Title: Rattus norvegicus PWP1 homolog, endonuclein (Pwp1) [D4A1H8]

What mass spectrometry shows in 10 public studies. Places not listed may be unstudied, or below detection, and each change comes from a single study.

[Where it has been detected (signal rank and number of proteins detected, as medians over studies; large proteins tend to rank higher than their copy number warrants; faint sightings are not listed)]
INS-1E cells [#2800 of 10000 (1 study)]
RCS cells [#2200 of 3400 (1 study)]
heart primordium [#3400 of 7200 (1 study)]
PC12 cells [#2600 of 3900 (1 study)]
cultured neuronal cells [#3700 of 6300 (1 study)]
bone marrow mesenchymal stromal cells [#4000 of 7300 (1 study)]
NR8383 cells [#3700 of 6000 (1 study)]
INS-1 cells [#3500 of 5000 (1 study)]
cardiomyocytes [#3800 of 5500 (1 study)]
primitive heart tube [#4500 of 7100 (1 study)]
neurointermediate lobe of pituitary [#4800 of 7800 (1 study)]

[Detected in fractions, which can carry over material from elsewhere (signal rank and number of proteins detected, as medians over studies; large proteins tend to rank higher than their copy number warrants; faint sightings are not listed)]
INS-1E cells, nucleus [#1000 of 9300 (1 study)]

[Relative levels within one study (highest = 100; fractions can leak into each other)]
fractions of INS-1E cells: nucleus 100, whole 18, cytoplasm 16, membranes 12

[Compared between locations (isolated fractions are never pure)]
membrane fraction vs total lysate [Rattus norvegicus INS-1E cells]: 1.9-fold lower (n=3)
nucleus vs total lysate [Rattus norvegicus INS-1E cells]: 5-fold higher (n=3)